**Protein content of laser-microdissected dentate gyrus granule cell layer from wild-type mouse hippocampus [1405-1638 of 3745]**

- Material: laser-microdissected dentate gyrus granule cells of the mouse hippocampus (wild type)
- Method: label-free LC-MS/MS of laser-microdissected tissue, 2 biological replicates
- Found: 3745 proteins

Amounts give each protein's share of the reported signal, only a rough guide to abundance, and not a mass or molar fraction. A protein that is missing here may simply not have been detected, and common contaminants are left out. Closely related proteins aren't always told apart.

1405. Cope, Coatomer subunit epsilon [O89079]  120 ppm
1406. Nup54, Nuclear pore complex protein Nup54 [Q8BTS4]  120 ppm
1407. Acyp1, Acylphosphatase-1 [P56376]  120 ppm
1408. Myg1, MYG1 exonuclease [Q9JK81]  120 ppm
1409. Smc1a, Structural maintenance of chromosomes protein 1A [Q9CU62]  110 ppm
1410. Praf2, PRA1 family protein 2 [Q9JIG8]  110 ppm
1411. Map7d2, MAP7 domain-containing protein 2 [A2AG50]  110 ppm
1412. Pfdn6, Prefoldin subunit 6 [Q03958]  110 ppm
1413. Hmg20a, High mobility group protein 20A [Q9DC33]  110 ppm
1414. Etfdh, Electron transfer flavoprotein-ubiquinone oxidoreductase, mitochondrial [Q921G7]  110 ppm
1415. Septin8, Septin-8 [Q8CHH9]  110 ppm
1416. Timm10, Mitochondrial import inner membrane translocase subunit Tim10 [P62073]  110 ppm
1417. Pdcd5, Programmed cell death protein 5 [P56812]  110 ppm
1418. Hars1, Histidine--tRNA ligase, cytoplasmic [Q61035]  110 ppm
1419. Ramac, RNA guanine-N7 methyltransferase activating subunit [Q9CQY2]  110 ppm
1420. Mybbp1a, Myb-binding protein 1A [Q7TPV4]  110 ppm
1421. Map2k4, Dual specificity mitogen-activated protein kinase kinase 4 [P47809]  110 ppm
1422. Maoa, Amine oxidase [flavin-containing] A [Q64133]  110 ppm
1423. Glrx3, Glutaredoxin-3 [Q9CQM9]  110 ppm
1424. Dpp6, A-type potassium channel modulatory protein DPP6 [Q9Z218]  110 ppm
1425. Vps28, Vacuolar protein sorting-associated protein 28 homolog [Q9D1C8]  110 ppm
1426. Nherf1, Na(+)/H(+) exchange regulatory cofactor NHE-RF1 [P70441]  110 ppm
1427. Agk, Acylglycerol kinase, mitochondrial [Q9ESW4]  110 ppm
1428. Slc17a6, Vesicular glutamate transporter 2 [Q8BLE7]  110 ppm
1429. Celf4, CUGBP Elav-like family member 4 [Q7TSY6]  110 ppm
1430. Cyb5a, Cytochrome b5 [P56395]  110 ppm
1431. Lamb2, Laminin subunit beta-2 [Q61292]  110 ppm
1432. Thyn1, Thymocyte nuclear protein 1 [Q91YJ3]  110 ppm
1433. Prkar2a, cAMP-dependent protein kinase type II-alpha regulatory subunit [P12367]  110 ppm
1434. Rgs7, Regulator of G-protein signaling 7 [O54829]  110 ppm
1435. S100a13, Protein S100-A13 [P97352]  110 ppm
1436. Nt5dc3, 5'-nucleotidase domain-containing protein 3 [Q3UHB1]  110 ppm
1437. Srgap3, SLIT-ROBO Rho GTPase-activating protein 3 [Q812A2]  110 ppm
1438. Akr7a2, Aflatoxin B1 aldehyde reductase member 2 [Q8CG76]  110 ppm
1439. Dst, Dystonin [Q91ZU6]  110 ppm
1440. Gps1, COP9 signalosome complex subunit 1 [Q99LD4]  110 ppm
1441. Atp8a1, Phospholipid-transporting ATPase IA [P70704]  110 ppm
1442. Eif1ax/Eif1a, Eukaryotic translation initiation factor 1A, X-chromosomal [Q8BMJ3]  110 ppm
1443. Arfgap1, ADP-ribosylation factor GTPase-activating protein 1 [Q9EPJ9]  110 ppm
1444. Tmx2, Thioredoxin-related transmembrane protein 2 [Q9D710]  110 ppm
1445. Rida, 2-iminobutanoate/2-iminopropanoate deaminase [P52760]  110 ppm
1446. Rap2a, Ras-related protein Rap-2a [Q80ZJ1]  110 ppm
1447. Adprs, ADP-ribosylhydrolase ARH3 [Q8CG72]  110 ppm
1448. Ppp1cb, Serine/threonine-protein phosphatase PP1-beta catalytic subunit [P62141]  110 ppm
1449. Agap3, Arf-GAP with GTPase, ANK repeat and PH domain-containing protein 3 [Q8VHH5]  110 ppm
1450. Stam, Signal transducing adapter molecule 1 [P70297]  110 ppm
1451. Txndc17, Thioredoxin domain-containing protein 17 [Q9CQM5]  110 ppm
1452. Kctd4, BTB/POZ domain-containing protein KCTD4 [Q9D7X1]  110 ppm
1453. Crtc1, CREB-regulated transcription coactivator 1 [Q68ED7]  110 ppm
1454. Mtch1, Mitochondrial carrier homolog 1 [Q791T5]  110 ppm
1455. Blvra, Biliverdin reductase A [Q9CY64]  110 ppm
1456. Srcin1, SRC kinase signaling inhibitor 1 [Q9QWI6]  110 ppm
1457. Ubxn1, UBX domain-containing protein 1 [Q922Y1]  110 ppm
1458. Cyfip1, Cytoplasmic FMR1-interacting protein 1 [Q7TMB8]  110 ppm
1459. Cryz, Quinone oxidoreductase [P47199]  110 ppm
1460. Cnot1, CCR4-NOT transcription complex subunit 1 [Q6ZQ08]  110 ppm
1461. Prpf6, Pre-mRNA-processing factor 6 [Q91YR7]  110 ppm
1462. Vps45, Vacuolar protein sorting-associated protein 45 [P97390]  110 ppm
1463. Mfap1b/Mfap1a, Microfibrillar-associated protein 1B [C0HKD9]  110 ppm
1464. Ybx1, Y-box-binding protein 1 [P62960]  110 ppm
1465. Scn8a, Sodium channel protein type 8 subunit alpha [Q9WTU3]  110 ppm
1466. Fn3krp, Ketosamine-3-kinase [Q8K274]  110 ppm
1467. Arfip2, Arfaptin-2 [Q8K221]  110 ppm
1468. Ncan, Neurocan core protein [P55066]  110 ppm
1469. Ubxn6, UBX domain-containing protein 6 [Q99PL6]  110 ppm
1470. Tecr, Very-long-chain enoyl-CoA reductase [Q9CY27]  110 ppm
1471. Mcfd2, Multiple coagulation factor deficiency protein 2 homolog [Q8K5B2]  110 ppm
1472. Lrp1, Prolow-density lipoprotein receptor-related protein 1 [Q91ZX7]  110 ppm
1473. Hspa12b, Heat shock 70 kDa protein 12B [Q9CZJ2]  110 ppm
1474. Pfdn2, Prefoldin subunit 2 [O70591]  110 ppm
1475. Rap2b, Ras-related protein Rap-2b [P61226]  110 ppm
1476. Plxna4, Plexin-A4 [Q80UG2]  110 ppm
1477. Fxr1, RNA-binding protein FXR1 [Q61584]  110 ppm
1478. Hras, GTPase HRas [Q61411]  110 ppm
1479. Sec14l2, SEC14-like protein 2 [Q99J08]  100 ppm
1480. Rock2, Rho-associated protein kinase 2 [P70336]  100 ppm
1481. Ak4, Adenylate kinase 4, mitochondrial [Q9WUR9]  100 ppm
1482. Rab18, Ras-related protein Rab-18 [P35293]  100 ppm
1483. Eps15l1, Epidermal growth factor receptor substrate 15-like 1 [Q60902]  100 ppm
1484. Pgls, 6-phosphogluconolactonase [Q9CQ60]  100 ppm
1485. Ppfia2, Liprin-alpha-2 [Q8BSS9]  100 ppm
1486. Kgd4, Alpha-ketoglutarate dehydrogenase component 4 [Q9CQX8]  100 ppm
1487. Ndufa8, NADH dehydrogenase [ubiquinone] 1 alpha subcomplex subunit 8 [Q9DCJ5]  100 ppm
1488. Acaa2, 3-ketoacyl-CoA thiolase, mitochondrial [Q8BWT1]  100 ppm
1489. Usp8, Ubiquitin carboxyl-terminal hydrolase 8 [Q80U87]  100 ppm
1490. Grk2, Beta-adrenergic receptor kinase 1 [Q99MK8]  100 ppm
1491. Pde2a, cGMP-dependent 3',5'-cyclic phosphodiesterase [Q922S4]  100 ppm
1492. Srp14, Signal recognition particle 14 kDa protein [P16254]  100 ppm
1493. Gsr, Glutathione reductase, mitochondrial [P47791]  100 ppm
1494. Tf, Serotransferrin [Q921I1]  100 ppm
1495. Pnpla6, Patatin-like phospholipase domain-containing protein 6 [Q3TRM4]  100 ppm
1496. Klc1, Kinesin light chain 1 [O88447]  100 ppm
1497. Por, NADPH--cytochrome P450 reductase [P37040]  100 ppm
1498. Ap3b2, AP-3 complex subunit beta-2 [Q9JME5]  100 ppm
1499. Ube2v1, Ubiquitin-conjugating enzyme E2 variant 1 [Q9CZY3]  100 ppm
1500. Pip5k1c, Phosphatidylinositol 4-phosphate 5-kinase type-1 gamma [O70161]  100 ppm
1501. Dr1, Protein Dr1 [Q91WV0]  100 ppm
1502. Nebl, LIM zinc-binding domain-containing Nebulette [Q9DC07]  100 ppm
1503. Ipo5, Importin-5 [Q8BKC5]  100 ppm
1504. Cul4b, Cullin-4B [A2A432]  100 ppm
1505. Eif3m, Eukaryotic translation initiation factor 3 subunit M [Q99JX4]  100 ppm
1506. Cbx1, Chromobox protein homolog 1 [P83917]  100 ppm
1507. Nedd4, E3 ubiquitin-protein ligase NEDD4 [P46935]  100 ppm
1508. Eci1, Enoyl-CoA delta isomerase 1, mitochondrial [P42125]  100 ppm
1509. Nup155, Nuclear pore complex protein Nup155 [Q99P88]  100 ppm
1510. Ago2, Protein argonaute-2 [Q8CJG0]  100 ppm
1511. Ap1m1, AP-1 complex subunit mu-1 [P35585]  100 ppm
1512. Ncln, BOS complex subunit NCLN [Q8VCM8]  100 ppm
1513. Smpd1, Sphingomyelin phosphodiesterase [Q04519]  100 ppm
1514. Cacybp, Calcyclin-binding protein [Q9CXW3]  100 ppm
1515. Nedd4l, E3 ubiquitin-protein ligase NEDD4-like [Q8CFI0]  100 ppm
1516. Olfm1, Noelin [O88998]  100 ppm
1517. Rapgef2, Rap guanine nucleotide exchange factor 2 [Q8CHG7]  100 ppm
1518. Sfxn5, Sideroflexin-5 [Q925N0]  100 ppm
1519. Lap3, Cytosol aminopeptidase [Q9CPY7]  100 ppm
1520. Cul2, Cullin-2 [Q9D4H8]  100 ppm
1521. Nedd8, Ubiquitin-like protein NEDD8 [P29595]  100 ppm
1522. Chchd6, MICOS complex subunit Mic25 [Q91VN4]  100 ppm
1523. Lxn, Latexin [P70202]  100 ppm
1524. Ythdf1, YTH domain-containing family protein 1 [P59326]  100 ppm
1525. Anxa7, Annexin A7 [Q07076]  99 ppm
1526. Mgll, Monoglyceride lipase [O35678]  99 ppm
1527. Eif4e, Eukaryotic translation initiation factor 4E [P63073]  99 ppm
1528. Ptk2, Focal adhesion kinase 1 [P34152]  99 ppm
1529. Clu, Clusterin [Q06890]  99 ppm
1530. Oat, Ornithine aminotransferase, mitochondrial [P29758]  99 ppm
1531. Tox4, TOX high mobility group box family member 4 [Q8BU11]  98 ppm
1532. Atl1, Atlastin-1 [Q8BH66]  98 ppm
1533. Pls3, Plastin-3 [Q99K51]  98 ppm
1534. Hexim1, Protein HEXIM1 [Q8R409]  98 ppm
1535. Wbp11, WW domain-binding protein 11 [Q923D5]  98 ppm
1536. Sephs1, Selenide, water dikinase 1 [Q8BH69]  98 ppm
1537. Synpr, Synaptoporin [Q8BGN8]  98 ppm
1538. Cryab, Alpha-crystallin B chain [P23927]  98 ppm
1539. Hdlbp, Vigilin [Q8VDJ3]  98 ppm
1540. Eif5, Eukaryotic translation initiation factor 5 [P59325]  98 ppm
1541. Plxna1, Plexin-A1 [P70206]  98 ppm
1542. Acsl6, Long-chain-fatty-acid--CoA ligase 6 [Q91WC3]  98 ppm
1543. Rbm17, Splicing factor 45 [Q8JZX4]  97 ppm
1544. Kcnj10, ATP-sensitive inward rectifier potassium channel 10 [Q9JM63]  97 ppm
1545. Plbd2, Putative phospholipase B-like 2 [Q3TCN2]  97 ppm
1546. Oga, Protein O-GlcNAcase [Q9EQQ9]  97 ppm
1547. Dlgap1, Disks large-associated protein 1 [Q9D415]  97 ppm
1548. Wipf3, WAS/WASL-interacting protein family member 3 [P0C7L0]  97 ppm
1549. Map6d1, MAP6 domain-containing protein 1 [Q14BB9]  97 ppm
1550. Adsl, Adenylosuccinate lyase [P54822]  97 ppm
1551. Ccdc87, Coiled-coil domain-containing protein 87 [Q8CDL9]  97 ppm
1552. Ptpn11, Tyrosine-protein phosphatase non-receptor type 11 [P35235]  97 ppm
1553. Naxd, ATP-dependent (S)-NAD(P)H-hydrate dehydratase [Q9CZ42]  97 ppm
1554. Fundc2, FUN14 domain-containing protein 2 [Q9D6K8]  97 ppm
1555. Atxn2l, Ataxin-2-like protein [Q7TQH0]  97 ppm
1556. Rab5b, Ras-related protein Rab-5B [P61021]  96 ppm
1557. Wdr82, WD repeat-containing protein 82 [Q8BFQ4]  96 ppm
1558. Plpp3, Phospholipid phosphatase 3 [Q99JY8]  96 ppm
1559. Kif2a, Kinesin-like protein KIF2A [P28740]  96 ppm
1560. Mpst, 3-mercaptopyruvate sulfurtransferase [Q99J99]  96 ppm
1561. Slc25a18, Mitochondrial glutamate carrier 2 [Q9DB41]  95 ppm
1562. Cul5, Cullin-5 [Q9D5V5]  95 ppm
1563. Marcksl1, MARCKS-related protein [P28667]  95 ppm
1564. Raly, RNA-binding protein Raly [Q64012]  95 ppm
1565. Hspa1a/Hspa1b, Heat shock 70 kDa protein 1A [Q61696]  95 ppm
1566. Kctd16, BTB/POZ domain-containing protein KCTD16 [Q5DTY9]  95 ppm
1567. Bzw1, eIF5-mimic protein 2 [Q9CQC6]  95 ppm
1568. Cbr3, Carbonyl reductase [NADPH] 3 [Q8K354]  94 ppm
1569. Usp14, Ubiquitin carboxyl-terminal hydrolase 14 [Q9JMA1]  94 ppm
1570. Ncam2, Neural cell adhesion molecule 2 [O35136]  94 ppm
1571. Gpr158, Metabotropic glycine receptor [Q8C419]  94 ppm
1572. Cops6, COP9 signalosome complex subunit 6 [O88545]  94 ppm
1573. Rrbp1, Ribosome-binding protein 1 [Q99PL5]  94 ppm
1574. Tfip11, Tuftelin-interacting protein 11 [Q9ERA6]  94 ppm
1575. Mrpl12, Large ribosomal subunit protein bL12m [Q9DB15]  94 ppm
1576. Golga2, Golgin subfamily A member 2 [Q921M4]  94 ppm
1577. Lrrc47, Leucine-rich repeat-containing protein 47 [Q505F5]  94 ppm
1578. Ssrp1, FACT complex subunit SSRP1 [Q08943]  94 ppm
1579. Vamp1, Vesicle-associated membrane protein 1 [Q62442]  94 ppm
1580. Actr3b, Actin-related protein 3B [Q641P0]  93 ppm
1581. Pcca, Propionyl-CoA carboxylase alpha chain, mitochondrial [Q91ZA3]  93 ppm
1582. Tsr2, Pre-rRNA-processing protein TSR2 homolog [Q8C8T8]  93 ppm
1583. Coq9, Ubiquinone biosynthesis protein COQ9, mitochondrial [Q8K1Z0]  93 ppm
1584. Drap1, Dr1-associated corepressor [Q9D6N5]  93 ppm
1585. Aldh9a1, 4-trimethylaminobutyraldehyde dehydrogenase [Q9JLJ2]  93 ppm
1586. Kcnb1, Potassium voltage-gated channel subfamily B member 1 [Q03717]  93 ppm
1587. Ensa, Alpha-endosulfine [P60840]  93 ppm
1588. Prnp, Major prion protein [P04925]  93 ppm
1589. Eif2s3x, Eukaryotic translation initiation factor 2 subunit 3, X-linked [Q9Z0N1]  92 ppm
1590. Huwe1, E3 ubiquitin-protein ligase HUWE1 [Q7TMY8]  92 ppm
1591. Acot1, Acyl-coenzyme A thioesterase 1 [O55137]  92 ppm
1592. Tmem35a, Novel acetylcholine receptor chaperone [Q9D328]  92 ppm
1593. Coro1b, Coronin-1B [Q9WUM3]  92 ppm
1594. Bag6, Large proline-rich protein BAG6 [Q9Z1R2]  91 ppm
1595. Auh, Methylglutaconyl-CoA hydratase, mitochondrial [Q9JLZ3]  91 ppm
1596. Ralyl, RNA-binding Raly-like protein [Q8BTF8]  91 ppm
1597. Agpat3, 1-acyl-sn-glycerol-3-phosphate acyltransferase gamma [Q9D517]  91 ppm
1598. Twf1, Twinfilin-1 [Q91YR1]  91 ppm
1599. Rpl35, Large ribosomal subunit protein uL29 [Q6ZWV7]  91 ppm
1600. Znf638, Zinc finger protein 638 [Q61464]  91 ppm
1601. Hibch, 3-hydroxyisobutyryl-CoA hydrolase, mitochondrial [Q8QZS1]  90 ppm
1602. Phpt1, 14 kDa phosphohistidine phosphatase [Q9DAK9]  90 ppm
1603. Sbf1, Myotubularin-related protein 5 [Q6ZPE2]  90 ppm
1604. Vps52, Vacuolar protein sorting-associated protein 52 homolog [Q8C754]  90 ppm
1605. Smap2, Stromal membrane-associated protein 2 [Q7TN29]  90 ppm
1606. Gsk3b, Glycogen synthase kinase-3 beta [Q9WV60]  90 ppm
1607. Nlgn3, Neuroligin-3 [Q8BYM5]  90 ppm
1608. Plrg1, Pleiotropic regulator 1 [Q922V4]  90 ppm
1609. Relch, RAB11-binding protein RELCH [Q148V7]  89 ppm
1610. Prpf4, U4/U6 small nuclear ribonucleoprotein Prp4 [Q9DAW6]  89 ppm
1611. Lrrc57, Leucine-rich repeat-containing protein 57 [Q9D1G5]  89 ppm
1612. Mtcl3, Microtubule cross-linking factor 3 [Q6NZL0]  89 ppm
1613. Macrod1, ADP-ribose glycohydrolase MACROD1 [Q922B1]  89 ppm
1614. Chid1, Chitinase domain-containing protein 1 [Q922Q9]  89 ppm
1615. Rnf214, RING finger protein 214 [Q8BFU3]  89 ppm
1616. Atg7, Ubiquitin-like modifier-activating enzyme ATG7 [Q9D906]  89 ppm
1617. Sec13, Protein SEC13 homolog [Q9D1M0]  89 ppm
1618. Pgp, Glycerol-3-phosphate phosphatase [Q8CHP8]  89 ppm
1619. Psme1, Proteasome activator complex subunit 1 [P97371]  89 ppm
1620. Copz1, Coatomer subunit zeta-1 [P61924]  89 ppm
1621. Prkcb, Protein kinase C beta type [P68404]  89 ppm
1622. Pdap1, 28 kDa heat- and acid-stable phosphoprotein [Q3UHX2]  89 ppm
1623. Sphkap, A-kinase anchor protein SPHKAP [Q6NSW3]  89 ppm
1624. Cmtr1, Cap-specific mRNA (nucleoside-2'-O-)-methyltransferase 1 [Q9DBC3]  88 ppm
1625. Sdhc, Succinate dehydrogenase cytochrome b560 subunit, mitochondrial [Q9CZB0]  88 ppm
1626. Yif1b, Protein YIF1B [Q9CX30]  88 ppm
1627. Ranbp3, Ran-binding protein 3 [Q9CT10]  88 ppm
1628. Fcsk, L-fucose kinase [Q7TMC8]  88 ppm
1629. Ssbp2, Single-stranded DNA-binding protein 2 [Q9CYZ8]  88 ppm
1630. Lamtor5, Ragulator complex protein LAMTOR5 [Q9D1L9]  88 ppm
1631. Camk2d, Calcium/calmodulin-dependent protein kinase type II subunit delta [Q6PHZ2]  88 ppm
1632. Psmd14, 26S proteasome non-ATPase regulatory subunit 14 [O35593]  88 ppm
1633. Csrp1, Cysteine and glycine-rich protein 1 [P97315]  88 ppm
1634. Mpi, Mannose-6-phosphate isomerase [Q924M7]  87 ppm
1635. Papss1, Bifunctional 3'-phosphoadenosine 5'-phosphosulfate synthase 1 [Q60967]  87 ppm
1636. Gfus, GDP-L-fucose synthase [P23591]  87 ppm
1637. Hibadh, 3-hydroxyisobutyrate dehydrogenase, mitochondrial [Q99L13]  87 ppm
1638. Rdx, Radixin [P26043]  87 ppm